## Aspartyl aminopeptidase, putative, expressed (LOC_Os12g13390), Oryza sativa

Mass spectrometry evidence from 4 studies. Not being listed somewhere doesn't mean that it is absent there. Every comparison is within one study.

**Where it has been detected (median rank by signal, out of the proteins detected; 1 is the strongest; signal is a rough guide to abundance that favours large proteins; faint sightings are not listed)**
• anther: rank 490 of 1700 (1 study)
• leaf (Oryza sativa with Magnaporthe oryzae): rank 620 of 2300 (1 study)
• shoot: rank 1200 of 4300 (1 study)
• shoot (Oryza sativa with Rhizoctonia solani): rank 1200 of 4300 (1 study)
• leaf: rank 1200 of 4500 (2 studies, 710 to 1800)